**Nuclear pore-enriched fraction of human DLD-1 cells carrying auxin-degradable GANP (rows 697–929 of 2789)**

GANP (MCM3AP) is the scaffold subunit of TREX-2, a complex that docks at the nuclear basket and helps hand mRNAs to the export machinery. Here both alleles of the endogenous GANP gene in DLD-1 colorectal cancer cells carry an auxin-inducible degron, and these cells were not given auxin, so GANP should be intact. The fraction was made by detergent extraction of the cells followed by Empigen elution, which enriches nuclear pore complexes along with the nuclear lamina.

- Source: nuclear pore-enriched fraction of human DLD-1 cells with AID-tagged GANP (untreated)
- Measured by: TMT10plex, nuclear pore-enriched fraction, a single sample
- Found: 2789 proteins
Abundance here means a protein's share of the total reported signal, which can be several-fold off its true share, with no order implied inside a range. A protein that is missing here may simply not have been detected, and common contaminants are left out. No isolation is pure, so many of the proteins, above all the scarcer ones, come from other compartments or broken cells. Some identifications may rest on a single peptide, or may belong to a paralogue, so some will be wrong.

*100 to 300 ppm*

| gene | name | known location |
| --- | --- | --- |
| ABCF2 | ATP-binding cassette sub-family F member 2 |  |
| ACTR5 | Actin-related protein 5 | nucleus and cytoplasm |
| ALDH16A1 | Aldehyde dehydrogenase family 16 member A1 |  |
| ANAPC1 | Anaphase-promoting complex subunit 1 |  |
| ANKRD11 | Ankyrin repeat domain-containing protein 11 | nucleus |
| AP2A1 | AP-2 complex subunit alpha-1 | cell membrane and membrane |
| AP2A2 | AP-2 complex subunit alpha-2 | cell membrane and membrane |
| API5 | Apoptosis inhibitor 5 | nucleus and cytoplasm |
| ARGLU1 | Arginine and glutamate-rich protein 1 | nucleus and chromosome |
| ARID4B | AT-rich interactive domain-containing protein 4B | nucleus and cytoplasm |
| ASPH | Aspartyl/asparaginyl beta-hydroxylase | endoplasmic reticulum and sarcoplasmic reticulum membrane |
| ATXN2 | Ataxin-2 | cytoplasm |
| BAP1 | Ubiquitin carboxyl-terminal hydrolase BAP1 | cytoplasm and nucleus |
| BARD1 | BRCA1-associated RING domain protein 1 | nucleus |
| BCCIP | BRCA2 and CDKN1A-interacting protein | nucleus and cytoplasm |
| BRD3 | Bromodomain-containing protein 3 | nucleus and chromosome |
| BRD9 | Bromodomain-containing protein 9 | nucleus |
| BRPF1 | Peregrin | nucleus and chromosome |
| CABIN1 | Calcineurin-binding protein cabin-1 | nucleus |
| CBX1 | Chromobox protein homolog 1 | nucleus |
| CBX2 | Chromobox protein homolog 2 | nucleus and chromosome |
| CBX4 | E3 SUMO-protein ligase CBX4 | nucleus |
| CC2D1A | Coiled-coil and C2 domain-containing protein 1A | cytoplasm and nucleus |
| CDC27 | Cell division cycle protein 27 homolog | nucleus and cytoplasm |
| CDK1 | Cyclin-dependent kinase 1 | nucleus and cytoplasm |
| CDK12 | Cyclin-dependent kinase 12 | nucleus |
| CDK5RAP2 | CDK5 regulatory subunit-associated protein 2 | cytoplasm and cytoskeleton |
| CENPU | Centromere protein U | cytoplasm and nucleus |
| CEP131 | Centrosomal protein of 131 kDa | cytoplasm and cytoskeleton |
| CEP192 | Centrosomal protein of 192 kDa | cytoplasm and cytoskeleton |
| CHD7 | Chromodomain-helicase-DNA-binding protein 7 | nucleus and nucleolus |
| CLIP2 | CAP-Gly domain-containing linker protein 2 | cytoplasm and cytoskeleton |
| CLP1 | Polyribonucleotide 5'-hydroxyl-kinase Clp1 | nucleus |
| COIL | Coilin | nucleus and cajal body |
| COPA | Coatomer subunit alpha | cytoplasm and Golgi |
| CPSF3 | Cleavage and polyadenylation specificity factor subunit 3 | nucleus |
| CSNK1A1 | Casein kinase I isoform alpha | cytoplasm and cytoskeleton |
| CSTF2 | Cleavage stimulation factor subunit 2 | nucleus |
| CSTF2T | Cleavage stimulation factor subunit 2 tau variant | nucleus |
| CTDSPL2 | CTD small phosphatase-like protein 2 |  |
| DBT | Lipoamide acyltransferase component of branched-chain alpha-keto acid dehydrogenase complex, mitochondrial | mitochondrion |
| DCTN2 | Dynactin subunit 2 | cytoplasm and cytoskeleton |
| DDX24 | ATP-dependent RNA helicase DDX24 | cytoplasm and nucleus |
| DDX39B | Spliceosome RNA helicase DDX39B | nucleus and cytoplasm |
| DDX3Y | ATP-dependent RNA helicase DDX3Y | cytoplasm and nucleus |
| DDX41 | Probable ATP-dependent RNA helicase DDX41 | nucleus and cytoplasm |
| DDX50 | ATP-dependent RNA helicase DDX50 | nucleus and nucleolus |
| DENR | Density-regulated protein | cytoplasm |
| DHX16 | Pre-mRNA-splicing factor ATP-dependent RNA helicase DHX16 | nucleus and nucleoplasm |
| DHX38 | Pre-mRNA-splicing factor ATP-dependent RNA helicase PRP16 | nucleus |
| DNAJC2 | DnaJ homolog subfamily C member 2 | nucleus and cytoplasm |
| DNTTIP1 | Deoxynucleotidyltransferase terminal-interacting protein 1 | nucleus |
| DPYSL2 | Dihydropyrimidinase-related protein 2 | cytoplasm and cytosol |
| DYNC1I2 | Cytoplasmic dynein 1 intermediate chain 2 | cytoplasm and cytoskeleton |
| EBNA1BP2 | Probable rRNA-processing protein EBP2 | nucleus and nucleolus |
| EDF1 | Endothelial differentiation-related factor 1 | cytoplasm and nucleus |
| EEF1A2 | Elongation factor 1-alpha 2 | endoplasmic reticulum |
| EEF1G | Elongation factor 1-gamma |  |
| EEF2 | Elongation factor 2 | cytoplasm and nucleus |
| EHMT2 | Histone-lysine N-methyltransferase EHMT2 | nucleus and chromosome |
| ELOA | Elongin-A | nucleus |
| EMC1 | ER membrane protein complex subunit 1 | endoplasmic reticulum |
| EPCAM | Epithelial cell adhesion molecule | lateral cell membrane and cell junction |
| ERH | Enhancer of rudimentary homolog | nucleus |
| ESF1 | ESF1 homolog | nucleus and nucleolus |
| EXOSC1 | Exosome complex component CSL4 | nucleus and nucleolus |
| EXOSC3 | Exosome complex component RRP40 | cytoplasm and nucleus |
| EXOSC5 | Exosome complex component RRP46 | nucleus and nucleolus |
| FAM98A | Protein FAM98A |  |
| FRG1 | Protein FRG1 | nucleus and cajal body |
| GGH | Gamma-glutamyl hydrolase | secreted and extracellular space |
| GTF3C3 | General transcription factor 3C polypeptide 3 | nucleus |
| HELLS | Lymphoid-specific helicase | nucleus |
| HIP1R | Huntingtin-interacting protein 1-related protein | cytoplasm and perinuclear region |
| HIRA | Protein HIRA | nucleus and pml body |
| HMGN1 | Non-histone chromosomal protein HMG-14 | nucleus and cytoplasm |
| HNRNPDL | Heterogeneous nuclear ribonucleoprotein D-like | nucleus and cytoplasm |
| HSP90AA1 | Heat shock protein HSP 90-alpha | nucleus and cytoplasm |
| HSPA14 | Heat shock 70 kDa protein 14 | cytoplasm and cytosol |
| ISOC1 | Isochorismatase domain-containing protein 1 |  |
| ISY1 | Pre-mRNA-splicing factor ISY1 homolog | nucleus |
| ITGA6 | Integrin alpha-6 | cell membrane |
| ITGB5 | Integrin beta-5 | cell membrane |
| ITPRID2 | Protein ITPRID2 | cytoplasm |
| JMJD1C | Probable JmjC domain-containing histone demethylation protein 2C | nucleus |
| KARS1 | Lysine--tRNA ligase | cytoplasm and cytosol |
| KIF21A | Kinesin-like protein KIF21A | cytoplasm and cytoskeleton |
| KLHDC4 | Kelch domain-containing protein 4 |  |
| LEO1 | RNA polymerase-associated protein LEO1 | nucleus |
| LIN54 | Protein lin-54 homolog | nucleus |
| LLGL2 | LLGL scribble cell polarity complex component 2 | cytoplasm |
| MACROH2A1 | Core histone macro-H2A.1 | nucleus and chromosome |
| MAD1L1 | Mitotic spindle assembly checkpoint protein MAD1 | nucleus and chromosome |
| MAGI1 | Membrane-associated guanylate kinase, WW and PDZ domain-containing protein 1 | cell junction and tight junction |
| MAP1S | Microtubule-associated protein 1S | nucleus and cytoplasm |
| MARS1 | Methionine--tRNA ligase, cytoplasmic | cytoplasm and cytosol |
| MATR3 | Matrin-3 | nucleus |
| MDC1 | Mediator of DNA damage checkpoint protein 1 | nucleus and chromosome |
| MDN1 | Midasin | nucleus and nucleolus |
| MED15 | Mediator of RNA polymerase II transcription subunit 15 | cytoplasm and nucleus |
| MED23 | Mediator of RNA polymerase II transcription subunit 23 | nucleus |
| MED4 | Mediator of RNA polymerase II transcription subunit 4 | nucleus |
| MGA | MAX gene-associated protein | nucleus |
| MIOS | GATOR2 complex protein MIOS | lysosome |
| MORF4L1 | Mortality factor 4-like protein 1 | nucleus |
| MTDH | Protein LYRIC | endoplasmic reticulum and nucleus |
| MTHFD2 | Bifunctional methylenetetrahydrofolate dehydrogenase/cyclohydrolase, mitochondrial | mitochondrion |
| MTUS1 | Microtubule-associated tumor suppressor 1 | mitochondrion and Golgi |
| MUC5AC | Mucin-5AC | secreted |
| MYO6 | Unconventional myosin-VI | Golgi and nucleus |
| NCBP3 | Nuclear cap-binding protein subunit 3 | nucleus and cytoplasm |
| NDUFS1 | NADH-ubiquinone oxidoreductase 75 kDa subunit, mitochondrial | mitochondrion |
| NFXL1 | NF-X1-type zinc finger protein NFXL1 | membrane |
| NMT1 | Glycylpeptide N-tetradecanoyltransferase 1 | cytoplasm and cytosol |
| NOC2L | Nucleolar complex protein 2 homolog | nucleus and nucleoplasm |
| NOL7 | U3 small nucleolar RNA-associated protein NOL7 | nucleus and nucleolus |
| NOP14 | Nucleolar protein 14 | nucleus and nucleolus |
| NUP43 | Nucleoporin Nup43 | chromosome and centromere |
| ODF2 | Outer dense fiber protein 2 | cytoplasm and cytoskeleton |
| ORC3 | Origin recognition complex subunit 3 | nucleus and chromosome |
| OTUD4 | OTU domain-containing protein 4 | cytoplasm and nucleus |
| PARD3 | Partitioning defective 3 homolog | cytoplasm and endomembrane system |
| PATJ | InaD-like protein | cell junction and tight junction |
| PCLAF | PCNA-associated factor | nucleus and cytoplasm |
| PDLIM7 | PDZ and LIM domain protein 7 | cytoplasm and cytoskeleton |
| PHF14 | PHD finger protein 14 | nucleus and chromosome |
| PHIP | PH-interacting protein | nucleus |
| PKP4 | Plakophilin-4 | cell junction and desmosome |
| PLEKHA7 | Pleckstrin homology domain-containing family A member 7 | cell junction and adherens junction |
| PLK1 | Serine/threonine-protein kinase PLK1 | nucleus and chromosome |
| PLOD1 | Procollagen-lysine,2-oxoglutarate 5-dioxygenase 1 | rough endoplasmic reticulum membrane |
| PNISR | Arginine/serine-rich protein PNISR | nucleus |
| POLR1C | DNA-directed RNA polymerases I and III subunit RPAC1 | nucleus and nucleolus |
| POLR1E | DNA-directed RNA polymerase I subunit RPA49 | nucleus and nucleolus |
| POP1 | Ribonucleases P/MRP protein subunit POP1 | nucleus and nucleolus |
| PPIA | Peptidyl-prolyl cis-trans isomerase A | cytoplasm and secreted |
| PPIE | Peptidyl-prolyl cis-trans isomerase E | nucleus |
| PPIL4 | Peptidyl-prolyl cis-trans isomerase-like 4 | nucleus |
| PPP1CB | Serine/threonine-protein phosphatase PP1-beta catalytic subunit | cytoplasm and nucleus |
| PPP1R12C | Protein phosphatase 1 regulatory subunit 12C | cytoplasm and cytoskeleton |
| PQBP1 | Polyglutamine-binding protein 1 | nucleus and cytoplasmic granule |
| PRRC2A | Protein PRRC2A | cytoplasm and nucleus |
| PUM3 | Pumilio homolog 3 | nucleus and nucleolus |
| PYCR2 | Pyrroline-5-carboxylate reductase 2 | cytoplasm and mitochondrion |
| QSOX1 | Sulfhydryl oxidase 1 | Golgi and secreted |
| RAD23B | UV excision repair protein RAD23 homolog B | nucleus and cytoplasm |
| RAD51AP1 | RAD51-associated protein 1 | chromosome and nucleus |
| RAN | GTP-binding nuclear protein Ran | nucleus and cytoplasm |
| RBM12B | RNA-binding protein 12B |  |
| RBMXL1 | RNA binding motif protein, X-linked-like-1 | nucleus |
| RFC4 | Replication factor C subunit 4 | nucleus |
| RGPD5 | RANBP2-like and GRIP domain-containing protein 5/6 | cytoplasm |
| RNF2 | E3 ubiquitin-protein ligase RING2 | nucleus and cytoplasm |
| RPL12 | Large ribosomal subunit protein uL11 | cytoplasm |
| RPL22 | Large ribosomal subunit protein eL22 | cytoplasm |
| RPL7 | Large ribosomal subunit protein uL30 | cytoplasm |
| RPL8 | Large ribosomal subunit protein uL2 | cytoplasm |
| RPN2 | Dolichyl-diphosphooligosaccharide--protein glycosyltransferase subunit 2 | endoplasmic reticulum |
| RPS10 | Small ribosomal subunit protein eS10 | cytoplasm and nucleus |
| RPS11 | Small ribosomal subunit protein uS17 | cytoplasm and nucleus |
| RPS12 | Small ribosomal subunit protein eS12 | cytoplasm and nucleus |
| RPS19 | Small ribosomal subunit protein eS19 | cytoplasm and nucleus |
| RPS3 | Small ribosomal subunit protein uS3 | cytoplasm and nucleus |
| RPS4X | Small ribosomal subunit protein eS4, X isoform | cytoplasm and nucleus |
| RPS5 | Small ribosomal subunit protein uS7 | cytoplasm and nucleus |
| RPS9 | Small ribosomal subunit protein uS4 | cytoplasm and nucleus |
| RRP1B | Ribosomal RNA processing protein 1 homolog B | nucleus and nucleolus |
| RSBN1 | Lysine-specific demethylase 9 | nucleus |
| SARG | Specifically androgen-regulated gene protein | cytoplasm |
| SCAF11 | Protein SCAF11 | nucleus |
| SCEL | Sciellin | cytoplasm and membrane |
| SEPTIN6 | Septin-6 | cytoplasm and cytoskeleton |
| SH3D19 | SH3 domain-containing protein 19 | cytoplasm and nucleus |
| SHCBP1 | SHC SH2 domain-binding protein 1 | midbody and cytoplasm |
| SHMT2 | Serine hydroxymethyltransferase, mitochondrial | mitochondrion and cytoplasm |
| SKIC8 | Superkiller complex protein 8 | nucleus and cytoplasm |
| SLC12A2 | Solute carrier family 12 member 2 | basolateral cell membrane |
| SMARCAL1 | SWI/SNF-related matrix-associated actin-dependent regulator of chromatin subfamily A-like protein 1 | nucleus |
| SMARCB1 | SWI/SNF-related matrix-associated actin-dependent regulator of chromatin subfamily B member 1 | nucleus |
| SMNDC1 | Survival of motor neuron-related-splicing factor 30 | nucleus and cajal body |
| SPATS2L | SPATS2-like protein | cytoplasm and nucleus |
| SPECC1 | Cytospin-B | nucleus and membrane |
| SPOUT1 | 28S rRNA (uridine-N(3))-methyltransferase | cytoplasm and cytoskeleton |
| SPTBN2 | Spectrin beta chain, non-erythrocytic 2 | cytoplasm and cytoskeleton |
| SPTY2D1 | Protein SPT2 homolog | nucleus and nucleolus |
| SREK1 | Splicing regulatory glutamine/lysine-rich protein 1 | nucleus |
| SRPK1 | SRSF protein kinase 1 | cytoplasm and nucleus |
| SRPRA | Signal recognition particle receptor subunit alpha | endoplasmic reticulum |
| SRRT | Serrate RNA effector molecule homolog | nucleus and nucleoplasm |
| SRSF5 | Serine/arginine-rich splicing factor 5 | nucleus |
| SRSF9 | Serine/arginine-rich splicing factor 9 | nucleus |
| STAG2 | Cohesin subunit SA-2 | nucleus and chromosome |
| STAU1 | Double-stranded RNA-binding protein Staufen homolog 1 | cytoplasm and rough endoplasmic reticulum |
| STEEP1 | STING ER exit protein | cytoplasm and endoplasmic reticulum |
| SUV39H2 | Histone-lysine N-methyltransferase SUV39H2 | nucleus and chromosome |
| TAF3 | Transcription initiation factor TFIID subunit 3 | nucleus |
| TAX1BP1 | Tax1-binding protein 1 | cytoplasm and mitochondrion |
| TBL2 | Transducin beta-like protein 2 |  |
| TCF20 | Transcription factor 20 | nucleus |
| TFRC | Transferrin receptor protein 1 | cell membrane and melanosome |
| TLK2 | Serine/threonine-protein kinase tousled-like 2 | nucleus and nucleoplasm |
| TNKS1BP1 | 182 kDa tankyrase-1-binding protein | nucleus and cytoplasm |
| TOR1AIP1 | Torsin-1A-interacting protein 1 | nucleus |
| TRMT1L | tRNA (guanine(27)-N(2))-dimethyltransferase | nucleus and nucleolus |
| TRMT6 | tRNA (adenine(58)-N(1))-methyltransferase non-catalytic subunit TRM6 | nucleus |
| TUBA1C | Tubulin alpha-1C chain | cytoplasm and cytoskeleton |
| TUBB3 | Tubulin beta-3 chain | cytoplasm and cytoskeleton |
| TUBB4B | Tubulin beta-4B chain | cytoplasm and cytoskeleton |
| TXLNG | Gamma-taxilin | nucleus and cytoplasm |
| UBN1 | Ubinuclein-1 | nucleus and nucleoplasm |
| UBN2 | Ubinuclein-2 |  |
| UHRF2 | E3 ubiquitin-protein ligase UHRF2 | nucleus and chromosome |
| UIMC1 | BRCA1-A complex subunit RAP80 | nucleus |
| UTP3 | Something about silencing protein 10 | nucleus and nucleolus |
| VCP | Transitional endoplasmic reticulum ATPase | cytoplasm and cytosol |
| VDAC3 | Non-selective voltage-gated ion channel VDAC3 | mitochondrion and membrane |
| WAC | WW domain-containing adapter protein with coiled-coil | nucleus |
| WBP11 | WW domain-binding protein 11 | nucleus and cytoplasm |
| WDHD1 | WD repeat and HMG-box DNA-binding protein 1 | nucleus and nucleoplasm |
| WDR11 | WD repeat-containing protein 11 | cytoplasm and cytoskeleton |
| WDR12 | Ribosome biogenesis protein WDR12 | nucleus and nucleolus |
| WDR89 | WD repeat-containing protein 89 |  |
| WIZ | Protein Wiz | nucleus |
| XPC | DNA repair protein complementing XP-C cells | nucleus and chromosome |
| XRN1 | 5'-3' exoribonuclease 1 | cytoplasm |
| YARS2 | Tyrosine--tRNA ligase, mitochondrial | mitochondrion |
| YTHDC1 | YTH domain-containing protein 1 | nucleus |
| YTHDC2 | 3'-5' RNA helicase YTHDC2 | cytoplasm and perinuclear region |
| ZC3H14 | Zinc finger CCCH domain-containing protein 14 | nucleus and cytoplasm |
| ZC3H18 | Zinc finger CCCH domain-containing protein 18 | nucleus |
| ZNF185 | Zinc finger protein 185 | cytoplasm and cytoskeleton |
| ZNF609 | Zinc finger protein 609 | nucleus |
| ZNF687 | Zinc finger protein 687 | cytoplasm and nucleus |